**T-complex protein 1 subunit theta (CCT8) in Homo sapiens [P50990] (entries 1 to 280 of 1402)**

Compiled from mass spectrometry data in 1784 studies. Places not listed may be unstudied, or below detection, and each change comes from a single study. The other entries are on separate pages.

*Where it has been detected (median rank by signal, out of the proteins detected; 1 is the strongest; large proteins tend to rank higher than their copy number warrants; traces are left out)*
- osteosarcoma cells: #29 of 7100 (1 study)
- giant cell tumor of bone cells: #30 of 7000 (1 study)
- HEK293 Flp-In cells: #33 of 8400 (1 study)
- THP-1 macrophages (Homo sapiens with Vaccinia virus): #32 of 7200 (1 study)
- cultured breast cell line: #32 of 6900 (1 study)
- 293T cells (Homo sapiens with Severe acute respiratory syndrome coronavirus 2): #34 of 7600 (1 study)
- stem cell-derived cerebral organoids: #31 of 5600 (1 study)
- EGI-1 cells: #33 of 5800 (1 study)
- 1321N1 cells: #46 of 11000 (1 study)
- mammary epithelial and breast cancer cell lines: #29 of 4300 (1 study)
- urothelial cells: #39 of 7500 (1 study)
- LS180 cells: #48 of 11000 (1 study)
- urothelial cells (Homo sapiens with BK polyomavirus): #41 of 7500 (1 study)
- Kasumi-1 cells: #32 of 4500 (3 studies, 23 to 55)
- HFFF2 cells (Homo sapiens with Human betaherpesvirus 5): #41 of 6800 (1 study)
- renal proximal tubular epithelial cells: #45 of 7500 (1 study)
- renal proximal tubular epithelial cells (Homo sapiens with BK polyomavirus): #45 of 7500 (1 study)
- SaOS-2 cells: #38 of 5400 (2 studies, 23 to 54)
- SeAx cells: #32 of 3500 (1 study)
- SNU-423 cells: #45 of 6600 (1 study)
- Flp-In 293 cells: #49 of 7700 (1 study)
- OCI-Ly1 cells: #50 of 7900 (1 study)
- fibroblasts (Homo sapiens with human cytomegalovirus): #46 of 6600 (1 study)
- Hep3B2.1-7 cells: #46 of 6600 (1 study)
- T2 cells: #39 of 4700 (1 study)
- MCF7 and T47D cells: #49 of 7400 (1 study)
- DAOY cells: #44 of 5900 (2 studies, 39 to 49)
- Ewing sarcoma cells: #51 of 7300 (1 study)
- 293T cells: #46 of 5400 (2 studies, 37 to 54)
- kidney tubular epithelial cells: #60 of 9200 (1 study)
- mesangial cells: #52 of 6800 (1 study)
- HEL92.1.7 cells: #48 of 5800 (1 study)
- U1 cells (Homo sapiens with Human immunodeficiency virus 1): #51 of 6400 (1 study)
- LM2 cells: #55 of 7400 (1 study)
- NALM-6 cells: #59 of 8100 (1 study)
- bladder cancer cell lines: #46 of 4900 (1 study)
- NT2-D1 cells: #46 of 4800 (1 study)
- H1299 cells: #58 of 7300 (3 studies, 38 to 70)
- SK-N-BE(2) cells (Homo sapiens with Human alphaherpesvirus 3): #52 of 5600 (1 study)
- K562 cells: #54 of 5900 (24 studies, middle half 31 to 82)
- SNU-C5 cells (Homo sapiens with Escherichia coli): #67 of 9100 (1 study)
- OCI cells: #38 of 2900 (1 study)
- U-937 cells: #50 of 4900 (7 studies, 29 to 230)
- cervical squamous cell carcinoma cells: #57 of 6300 (1 study)
- KG-1 cells: #56 of 6000 (1 study)
- UM-UC-3 cells: #46 of 4100 (2 studies, 46 to 47)
- UT-7 cells: #56 of 5900 (1 study)
- iPSC-derived neuronal cells: #64 of 7600 (1 study)
- SNU-C5 cells: #66 of 8000 (1 study)
- SIG-M5 cells: #57 of 5800 (1 study)
- OCI-AML2 cells: #54 of 5200 (2 studies, 36 to 73)
- TEX cells: #62 of 6800 (1 study)
- OECM-1 cells: #62 of 6700 (1 study)
- COR-L24 cells: #70 of 8500 (1 study)
- CHME3 cells: #47 of 3800 (1 study)
- SK-MEL-2 cells: #62 of 6600 (1 study)
- iPSC-derived neural cells: #71 of 8300 (1 study)
- OCI-AML5 cells: #60 of 5900 (1 study)
- PLB-985 cells: #61 of 5900 (1 study)
- MOLT-4 cells: #60 of 5600 (2 studies, 59 to 61)
- A673 cells: #62 of 5900 (2 studies, 29 to 95)
- EOL-1 cells: #62 of 5900 (1 study)
- Merkel cell carcinoma xenograft tumor (Homo sapiens with Mus musculus): #84 of 11000 (1 study)
- RC-K8 cells: #72 of 7800 (1 study)
- H9 embryonic stem cells: #55 of 4600 (1 study)
- KMS-34 cells: #56 of 4700 (1 study)
- LPS141 cells: #67 of 6600 (1 study)
- embryoid bodies: #70 of 7200 (1 study)
- differentiated neural progenitor cells: #64 of 5900 (1 study)
- HCT116 cells: #60 of 5100 (34 studies, middle half 44 to 74)
- WM239A cells: #71 of 7200 (1 study)
- THP-1 cells (Homo sapiens with Semliki Forest virus): #59 of 4900 (1 study)
- MD55A3 cells: #74 of 7700 (1 study)
- Huh7 cells (Homo sapiens with Severe acute respiratory syndrome coronavirus 2): #65 of 5900 (2 studies, 52 to 78)
- Jurkat cells: #60 of 5000 (20 studies, middle half 34 to 94)
- urothelial tumor cells: #52 of 3700 (1 study)
- AC16 cells (Homo sapiens with Severe acute respiratory syndrome coronavirus 2): #57 of 4400 (1 study)
- neural stem cells: #80 of 8400 (2 studies, 65 to 94)
- Ewing sarcoma xenograft tumors (Homo sapiens with Mus musculus): #65 of 5600 (1 study)
- A549 cells (Homo sapiens with Simian adenovirus Y25 with Severe acute respiratory syndrome coronavirus 2): #70 of 6400 (1 study)
- SiHa cells (Homo sapiens with Human papillomavirus type 16): #55 of 3900 (1 study)
- HaCaT cells (Homo sapiens with Human alphaherpesvirus 1): #69 of 5800 (1 study)
- MEL202 R625G-DEG cells: #81 of 7900 (1 study)
- HEL cells: #68 of 5500 (1 study)
- PL-21 cells: #70 of 5700 (1 study)
- osteoblasts: #78 of 7100 (1 study)
- C1R cells: #44 of 2200 (1 study)
- A431 cells: #73 of 6200 (4 studies, 70 to 200)
- HL-60 cells: #63 of 4600 (6 studies, 26 to 480)
- cultured cancer cells: #85 of 8300 (1 study)
- RKO cells: #68 of 5200 (9 studies, middle half 59 to 87)
- Caco-2 cells (Homo sapiens with Severe acute respiratory syndrome coronavirus 2): #67 of 5100 (4 studies, 49 to 99)
- MAST109 cells: #88 of 8700 (1 study)
- NCI-H1568 cells: #80 of 7200 (1 study)
- Huh7 cells (Homo sapiens with SARS coronavirus): #76 of 6500 (1 study)
- tumor pericytes: #71 of 5600 (1 study)
- SW1990 cells: #80 of 7000 (1 study)
- prostate tumor orthograft (Homo sapiens with Mus musculus): #52 of 3000 (1 study)
- ME-1 cells: #73 of 5800 (1 study)
- A1847 cells: #64 of 4400 (1 study)
- ovarian clear cell carcinoma cells: #76 of 6100 (1 study)
- HUVEC-CS cells: #75 of 5900 (1 study)
- SK-MEL-147 cells: #87 of 8000 (1 study)
- induced pluripotent stem cells: #82 of 7000 (20 studies, middle half 72 to 130)
- OKF6/TERT1 cells: #64 of 4100 (1 study)
- urothelial tumoroids: #62 of 3800 (1 study)
- brain endothelial cells: #93 of 8500 (1 study)
- A549-ACE2 cells: #76 of 5700 (3 studies, 59 to 340)
- HPNE cells: #71 of 4900 (1 study)
- HEK293T cells: #70 of 4700 (50 studies, middle half 48 to 120)
- SCC13 cells: #67 of 4400 (1 study)
- CD34+ hematopoietic stem/progenitor cells: #85 of 7000 (1 study)
- LM3 cells: #74 of 5300 (1 study)
- N/TERT keratinocytes: #70 of 4700 (1 study)
- HFFF-TERT fibroblasts (Homo sapiens with Vaccinia virus): #86 of 6900 (2 studies, 36 to 140)
- GP2d cells: #81 of 6200 (1 study)
- C-33 A cells: #38 of 1400 (1 study)
- KYSE-270 cells: #94 of 8300 (1 study)
- LS1034 cells: #92 of 7900 (1 study)
- U2OS cells: #72 of 4800 (20 studies, middle half 60 to 120)
- GSC456 glioblastoma stem cells: #87 of 7000 (1 study)
- HD-MB03 cells: #68 of 4300 (2 studies, 65 to 72)
- JeKo-1 cells: #78 of 5500 (1 study)
- Mast97 cells: #98 of 8700 (1 study)
- PSN1 cells: #99 of 8900 (1 study)
- HPB-ALL cells: #60 of 3200 (1 study)
- lymphoblastoid cells: #64 of 3600 (2 studies, 60 to 67)
- induced neurons: #81 of 5900 (5 studies, 71 to 110)
- SKM-1 cells: #82 of 6000 (1 study)
- HFFF-TERT fibroblasts: #88 of 6900 (2 studies, 40 to 140)
- KG-1a cells: #82 of 6000 (1 study)
- A549-hACE2 cells (Homo sapiens with Severe acute respiratory syndrome coronavirus 2): #87 of 6700 (1 study)
- placenta barrier model: #89 of 7000 (1 study)
- SET-2 cells: #82 of 5900 (1 study)
- MOLT-16 cells: #62 of 3400 (1 study)
- HAP1 cells: #90 of 7000 (12 studies, middle half 66 to 140)
- patient-derived tumoroids: #88 of 6600 (1 study)
- SKOV3-IP1 cells: #86 of 6300 (1 study)
- reticulocytes: #37 of 1200 (1 study)
- SD-1 cells: #82 of 5700 (1 study)
- HBEC3-KT cells: #74 of 4600 (1 study)
- HEK293A cells: #72 of 4400 (1 study)
- trophectoderm-like cells: #100 of 8600 (1 study)
- A549-ACE2 cells (Homo sapiens with Severe acute respiratory syndrome coronavirus 2): #83 of 5700 (3 studies, 65 to 380)
- breast cell lines: #54 of 2300 (1 study)
- Expi293F cells: #65 of 3400 (1 study)
- WaGa cells (Homo sapiens with Merkel cell polyomavirus): #72 of 4200 (1 study)
- Ramos cells: #75 of 4500 (5 studies, 37 to 150)
- fibroblasts (Homo sapiens with Murine respirovirus): #96 of 7300 (1 study)
- MDA-MB-468 cells: #84 of 5600 (5 studies, 39 to 180)
- cardiac endothelial cells: #100 of 8400 (1 study)
- iPSC-derived cardiac cells: #93 of 6800 (1 study)
- pancreatic neuroendocrine neoplasm: #94 of 7000 (1 study)
- MRC-5 cells (Homo sapiens with Simian adenovirus Y25 with Severe acute respiratory syndrome coronavirus 2): #87 of 5900 (1 study)
- DKFZ-BT40 cells: #85 of 5600 (1 study)
- SW1463 cells: #100 of 8600 (1 study)
- LNCaP AI cells: #93 of 6700 (1 study)
- H4 neuroglioma cells: #67 of 3500 (1 study)
- testis: #72 of 3900 (2 studies, 29 to 110)
- MKL-1 cells (Homo sapiens with Merkel cell polyomavirus): #72 of 3900 (1 study)
- H1792 cells: #62 of 2900 (1 study)
- LNCaP-abl cells: #50 of 1900 (1 study)
- MO3.13 cells: #50 of 1800 (4 studies, 37 to 300)
- iPSC-derived astrocytes (Homo sapiens with JC polyomavirus): #100 of 7600 (1 study)
- cancer cell lines: #97 of 6900 (2 studies, 47 to 150)
- cortical organoids: #81 of 4800 (5 studies, 41 to 170)
- tumor: #92 of 6200 (1 study)
- LS174T cells: #80 of 4700 (2 studies, 74 to 87)
- A549-hACE2 cells: #96 of 6700 (1 study)
- Huh7 cells: #95 of 6500 (14 studies, middle half 60 to 240)
- ERα-CALUX cells: #81 of 4700 (1 study)
- RS4;11 cells: #90 of 5800 (1 study)
- MM6 cells: #91 of 5900 (1 study)
- T-REx-293 cells: #100 of 7100 (2 studies, 31 to 170)
- HFFF-TERT fibroblasts (Homo sapiens with Human betaherpesvirus 5): #99 of 7000 (2 studies, 47 to 150)
- NB4 cells: #83 of 4900 (2 studies, 70 to 96)
- Calu-3 cells (Homo sapiens with Severe acute respiratory syndrome coronavirus 2): #100 of 7400 (4 studies, 55 to 240)
- KM12L4a cells: #89 of 5600 (1 study)
- BLM cells: #100 of 7700 (1 study)
- MV4-11 cells: #96 of 6300 (6 studies, 38 to 190)
- HK-2 cells (Homo sapiens with Severe acute respiratory syndrome coronavirus 2): #79 of 4300 (1 study)
- PEER cells: #70 of 3400 (1 study)
- KARPAS-45 cells: #70 of 3400 (1 study)
- 1BR3-hTERT cells: #100 of 7400 (1 study)
- HFFF2 cells: #99 of 6700 (1 study)
- JHOC-5 cells: #100 of 6900 (2 studies, 85 to 120)
- lung endothelial cells: #110 of 8500 (1 study)
- SK-N-BE(2) cells: #100 of 6600 (2 studies, 52 to 150)
- P12-ICHIKAWA cells: #71 of 3300 (1 study)
- RMG-1 cells: #62 of 2500 (1 study)
- OCI-AML3 cells: #81 of 4300 (3 studies, 23 to 240)
- Burkitt lymphoma tumor: #86 of 4900 (1 study)
- pleura: #92 of 5500 (1 study)
- ES-2 cells: #86 of 4800 (1 study)
- low-grade serous ovarian cancer cells: #72 of 3400 (1 study)
- SW480 and SW620 cells: #75 of 3700 (1 study)
- A375 cells: #93 of 5600 (16 studies, middle half 71 to 150)
- KBM-7 cells: #110 of 7500 (1 study)
- Hs 578T cells: #94 of 5600 (2 studies, 83 to 100)
- NB1 cells: #110 of 8300 (2 studies, 54 to 170)
- iPSC-derived retinal pigment epithelium: #110 of 7600 (1 study)
- THP-1 cells: #84 of 4400 (20 studies, middle half 63 to 100)
- HEK293 cells: #92 of 5300 (54 studies, middle half 47 to 120)
- U251 cells: #94 of 5400 (3 studies, 93 to 110)
- lymphoma cell lines: #120 of 9100 (1 study)
- DLD-1 cells: #79 of 3800 (9 studies, middle half 67 to 140)
- kidney endothelial cells: #120 of 8500 (1 study)
- NCI-H838 cells: #72 of 3100 (1 study)
- SK-N-SH cells (Homo sapiens with Severe acute respiratory syndrome coronavirus 2): #89 of 4600 (1 study)
- VL-17A cells: #100 of 6100 (1 study)
- SH-SY5Y cells: #110 of 7100 (16 studies, middle half 70 to 190)
- MOLM-13 cells: #93 of 4800 (4 studies, 57 to 140)
- iPSC-derived neurons: #110 of 6800 (6 studies, 53 to 280)
- iPSC-derived dopaminergic neurons: #130 of 8800 (1 study)
- liver endothelial cells: #120 of 8400 (1 study)
- Mono-Mac-6 cells: #100 of 6000 (1 study)
- SK-MEL-28 cells: #110 of 7000 (2 studies, 63 to 160)
- 2102Ep cells: #77 of 3200 (1 study)
- gastric cancer cell lines: #120 of 7500 (1 study)
- TT cells: #120 of 8100 (1 study)
- pancreatic duct-like organoids: #98 of 5200 (2 studies, 79 to 120)
- RD cells (Homo sapiens with Enterovirus A71): #70 of 2600 (1 study)
- CHLA-266 cells: #72 of 2700 (1 study)
- hESC-derived organoids: #120 of 7200 (1 study)
- PC-3 and PC-3M cells: #71 of 2600 (1 study)
- oocytes: #61 of 1900 (1 study)
- SUP-T1 cells: #72 of 2700 (2 studies, 51 to 94)
- A431/CCKBR cells: #83 of 3500 (1 study)
- MIA PaCa-2 cells: #100 of 5100 (13 studies, middle half 70 to 120)
- Flp-In T-REx 293 cells: #130 of 8300 (1 study)
- aortic endothelial cells: #110 of 6100 (2 studies, 97 to 120)
- embryonic stem cells: #120 of 7100 (6 studies, 53 to 330)
- KM12 cells: #100 of 5500 (2 studies, 92 to 120)
- brainstem organoids: #78 of 3000 (1 study)
- CCRF-CEM cells: #86 of 3600 (1 study)
- UMRC-2 cells: #70 of 2400 (1 study)
- D283 Med cells: #140 of 9600 (1 study)
- SW620 cells: #100 of 5000 (6 studies, 69 to 120)
- A549 cells: #110 of 6100 (32 studies, middle half 84 to 130)
- BT12 cells: #70 of 2400 (1 study)
- DU145 cells: #110 of 6200 (2 studies, 110 to 120)
- medulloblastoma: #130 of 7700 (2 studies, 120 to 130)
- RT-112 cells: #74 of 2600 (2 studies, 69 to 78)
- luminal progenitor cells: #110 of 5800 (1 study)
- HFF-1 cells (Homo sapiens with Human betaherpesvirus 5): #100 of 5100 (1 study)
- CD8+ CAR-T cells: #120 of 6400 (1 study)
- AC16 cells: #120 of 6500 (2 studies, 93 to 140)
- blood outgrowth endothelial cells: #130 of 8300 (1 study)
- WM-266-4 cells: #73 of 2500 (1 study)
- retinal pigment epithelium: #120 of 7100 (1 study)
- bone marrow leukemic blasts: #69 of 2200 (1 study)
- BJ-5ta cells: #120 of 6400 (1 study)
- dermal microvascular endothelial cells: #120 of 6700 (2 studies, 68 to 180)
- IGROV1 cells: #110 of 5200 (1 study)
- midbrain organoids: #98 of 4400 (2 studies, 89 to 110)
- MM.1S cells: #110 of 5600 (8 studies, middle half 90 to 240)
- HUVEC: #120 of 6000 (7 studies, 82 to 180)
- iPS cells: #87 of 3400 (5 studies, 64 to 160)
- A375R cells: #110 of 5600 (1 study)
- 22Rv1 cells: #110 of 5100 (9 studies, middle half 84 to 180)
- NCI-H1975 cells: #110 of 5500 (2 studies, 99 to 120)
- GAMG cells: #130 of 7000 (2 studies, 61 to 190)
- MRC-5 cells: #90 of 3500 (3 studies, 89 to 250)
- RD cells: #130 of 7700 (2 studies, 120 to 150)
- dermal lymphatic endothelial cells: #100 of 4600 (1 study)
- medulloblastoma tumor: #140 of 8300 (1 study)
- iPSC-derived astrocytes: #130 of 6800 (4 studies, 96 to 390)
- RERF-LC-KJ cells: #89 of 3300 (1 study)
- pluripotent stem cells: #120 of 5600 (1 study)
- cholangiocytes: #140 of 7500 (1 study)
- KCNR cells: #150 of 8700 (1 study)
- JJN-3 cells: #140 of 8400 (1 study)
- SW480 cells: #130 of 6500 (9 studies, middle half 81 to 150)
- MDA-MB-231 cells: #100 of 4100 (40 studies, middle half 66 to 170)
- hTERT RPE-1 cells: #130 of 7100 (3 studies, 99 to 150)
- NCI-H1650 cells: #92 of 3300 (1 study)
- iPSC-derived cardiomyocyte differentiation culture: #100 of 4400 (1 study)
- ECRF24 cells: #92 of 3300 (1 study)
- Patu-T cells: #84 of 2800 (1 study)
- ALL-SIL cells: #92 of 3300 (1 study)